== Rattus norvegicus Cpeb4 Cytoplasmic polyadenylation element binding protein 4 ==

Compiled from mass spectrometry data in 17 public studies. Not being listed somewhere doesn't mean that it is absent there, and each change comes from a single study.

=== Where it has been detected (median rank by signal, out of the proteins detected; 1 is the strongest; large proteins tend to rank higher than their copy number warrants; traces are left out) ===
frontal cortex | rank 2000 of 6700 (1 study)
R28 cells | rank 2300 of 4200 (1 study)
NR8383 cells | rank 3100 of 6000 (1 study)
INS-1E cells | rank 4100 of 10000 (1 study)
atrial cardiomyocytes | rank 2700 of 4400 (1 study)
heart | rank 3500 of 6700 (1 study)
cardiomyocytes | rank 3200 of 5500 (1 study)
INS-1 cells | rank 3100 of 5000 (1 study)
hippocampus | rank 3800 of 6800 (4 studies, 2700 to 5100)
neurointermediate lobe of pituitary | rank 4600 of 7300 (2 studies, 4100 to 5100)
primitive heart tube | rank 4600 of 7100 (1 study)

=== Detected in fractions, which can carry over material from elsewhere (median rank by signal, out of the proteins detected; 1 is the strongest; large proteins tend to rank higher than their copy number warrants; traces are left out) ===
INS-1E cells, nucleus | rank 1800 of 9300 (1 study)

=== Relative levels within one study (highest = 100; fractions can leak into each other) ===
fractions of INS-1E cells: nucleus 100, whole 26, membranes 25, cytoplasm 16

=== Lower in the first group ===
Tbx18 transduction vs GFP transduction — neonatal rat ventricular myocytes in culture — 1.3x (n=5)

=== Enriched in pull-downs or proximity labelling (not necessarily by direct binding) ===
Cypher-BioID2 pull-down vs BioID2 alone — streptavidin pull-downs of biotinylated proteins from neonatal rat ventricular cardiomyocytes expressing BioID2 — 3.5x (n=3)

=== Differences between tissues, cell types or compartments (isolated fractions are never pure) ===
cytoplasm vs total lysate — Rattus norvegicus INS-1E cells — 2x lower (n=3)
nucleus vs total lysate — Rattus norvegicus INS-1E cells — 3.7x higher (n=3)